## PPP1R1A, Protein phosphatase 1 regulatory subunit 1A in Homo sapiens [Q13522]

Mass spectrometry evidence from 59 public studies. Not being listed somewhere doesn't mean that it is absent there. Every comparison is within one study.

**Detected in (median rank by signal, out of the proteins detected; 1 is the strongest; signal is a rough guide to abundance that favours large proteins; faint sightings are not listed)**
stem cell-derived islets [#410 of 4700 (1 study)]
pancreatic islets [#760 of 5200 (2 studies, 750 to 770)]
skeletal muscle [#1200 of 2900 (4 studies, 820 to 2400)]
subcutaneous adipose tissue [#1700 of 4800 (2 studies, 1500 to 1800)]
left atrium [#1900 of 5300 (1 study)]
left atrial appendage [#1200 of 2200 (1 study)]
skeletal muscle fibers [#1200 of 2200 (1 study)]
right atrium [#2100 of 5200 (2 studies, 1600 to 2500)]
liver [#2500 of 6600 (4 studies, 1400 to 4300)]
hepatocytes [#2200 of 4300 (2 studies, 1900 to 2500)]
kidney organoids [#2000 of 3500 (1 study)]
left ventricle [#2500 of 5000 (3 studies, 2100 to 3400)]
induced neurons [#3100 of 7600 (3 studies, 2600 to 5600)]
substantia nigra [#2700 of 5000 (2 studies, 2200 to 3300)]
iPSC-derived dopaminergic neurons [#3700 of 8800 (1 study)]
iPSC-derived neurons [#3300 of 6900 (3 studies, 1600 to 3900)]
iPSC-derived neuronal cells [#3500 of 7600 (1 study)]
pancreatic neuroendocrine neoplasm [#3400 of 7000 (1 study)]
entorhinal cortex [#2900 of 4800 (1 study)]
perirhinal cortex [#3000 of 4900 (1 study)]
cortical organoids [#3300 of 6100 (1 study)]
CA1 region of hippocampus [#3200 of 5300 (1 study)]
cerebral cortex [#3400 of 6200 (2 studies, 3000 to 3800)]
hippocampus [#2800 of 4200 (3 studies, 2400 to 3100)]
soleus muscle [#3500 of 5800 (1 study)]
Ewing sarcoma cells [#4000 of 7300 (1 study)]
Ewing sarcoma xenograft tumors (Homo sapiens with Mus musculus) [#3500 of 5600 (1 study)]
brain [#3900 of 6300 (1 study)]
kidney cortex [#3900 of 6200 (1 study)]
iPSC-derived cardiomyocytes [#6000 of 11000 (1 study)]
embryonic stem cells [#6000 of 9300 (2 studies, 5900 to 6200)]

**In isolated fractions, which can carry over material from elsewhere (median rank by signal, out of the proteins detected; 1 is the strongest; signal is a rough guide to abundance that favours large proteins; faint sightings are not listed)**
caudate nucleus, extracellular vesicles [#150 of 840 (1 study)]
iPSC-derived motor neurons, synaptosomes [#810 of 3300 (1 study)]
hippocampus, lysis buffer extract [#1200 of 4300 (1 study)]

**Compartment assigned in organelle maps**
cytosol [iPSC-CMs]

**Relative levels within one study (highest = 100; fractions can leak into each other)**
HCC2157 cells 100, HCC1599 cells 65, SUM185PE cells 31, HCC1937 cells 29, down to BT-549 cells 22
adipocytes 100, white adipose tissue 39

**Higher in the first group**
chronic heat stress 39 °C for 4 days vs 37 °C, Hsp90α knockout [human HEK293T cells]: 1.5× (n=3)
chronic heat stress 39 °C for 4 days vs 37 °C, Hsp90β knockout [human HEK293T cells]: 2.1× (n=3)
Ngn2-induced neurons (18 days) vs hiPSCs [human hiPSC-derived Ngn2-induced neurons vs human hiPSCs]: 7.7× (n=2)
day 1 vs day 0 of neuronal differentiation [H9 human embryonic stem cells differentiating into induced neurons by NGN2 induction]: 1.6× (n=2)
day 2 vs day 0 of neuronal differentiation [H9 human embryonic stem cells differentiating into induced neurons by NGN2 induction]: 2.9× (n=2)
day 4 vs day 0 of neuronal differentiation [H9 human embryonic stem cells differentiating into induced neurons by NGN2 induction]: 3.6× (n=2)
day 6 vs day 0 of neuronal differentiation [H9 human embryonic stem cells differentiating into induced neurons by NGN2 induction]: 5.9× (n=2); this study has 3 more such comparisons
day 7 of neuronal induction vs undifferentiated iPSCs [human iPSC-derived cells carrying doxycycline-inducible NGN2, cultured feeder-free]: 17× (n=3)
day 14 of neuronal induction vs undifferentiated iPSCs [human iPSC-derived cells carrying doxycycline-inducible NGN2, cultured feeder-free]: 18× (n=3)
diclofenac (6 h) vs untreated [primary human hepatocytes in culture]: 1.9× (n=3)
rosiglitazone vs DMSO (8 days) [in vitro differentiated human SGBS adipocytes]: 2.4× (n=3)
10 µM TBBPS vs DMSO (8 days) [in vitro differentiated human SGBS adipocytes]: 2.9× (n=4)
10 µM TCBPS vs DMSO (8 days) [in vitro differentiated human SGBS adipocytes]: 2.4× (n=4)

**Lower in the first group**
chronic heat stress 39 °C for 1 day vs 37 °C, wild type [human HEK293T cells]: 3.2× (n=3)
MG132 vs DMSO in complete medium [human HEK293T cells]: 4.2× (n=4)
HSV-1 (MOI 0.1, 5 days) vs mock infection [human iPSC-derived (KOLF2.1J) neurons differentiated for 21 days]: quantified only in mock 5 d (n=3)
HSV-1 (MOI 1, 5 days) vs mock infection [human iPSC-derived (KOLF2.1J) neurons differentiated for 21 days]: quantified only in mock 5 d (n=3)
day 4 of differentiation vs day 0 iPSCs [human Ff-I01 iPSCs differentiated into hepatocyte-like cells in 2D culture]: 2.7× (n=2)
day 7 of differentiation vs day 0 iPSCs [human Ff-I01 iPSCs differentiated into hepatocyte-like cells in 2D culture]: 5.1× (n=3)
day 9 of differentiation vs day 0 iPSCs [human Ff-I01 iPSCs differentiated into hepatocyte-like cells in 2D culture]: 5× (n=3)
day 11 of differentiation vs day 0 iPSCs [human Ff-I01 iPSCs differentiated into hepatocyte-like cells in 2D culture]: 2.9× (n=3)
autoimmune hepatitis vs metabolic dysfunction-associated steatotic liver disease [liver tissue of adults]: 1.9× (n=15)

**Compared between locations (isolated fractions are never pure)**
primary adipocytes vs stromal vascular fraction [Homo sapiens]: quantified only in Primary adipocytes (n=7)
islets vs exocrine tissue, non-pregnant [Homo sapiens]: 18× higher (n=6)
whole adipose tissue vs stromal vascular fraction [Homo sapiens]: quantified only in Adipose tissue (n=7)

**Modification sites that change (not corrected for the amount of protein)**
S67 phosphorylation (Q13522): advanced heart failure vs non-failing control [left ventricle myocardium of adult humans]: 2.1× lower (n=8)
T35 phosphorylation (Q13522): advanced heart failure vs non-failing control [left ventricle myocardium of adult humans]: 10× lower (n=8)
T35 phosphorylation (Q13522): 2 µM rosiglitazone vs solvent control [differentiated human SGBS adipocytes at day 12]: 16× higher (n=4)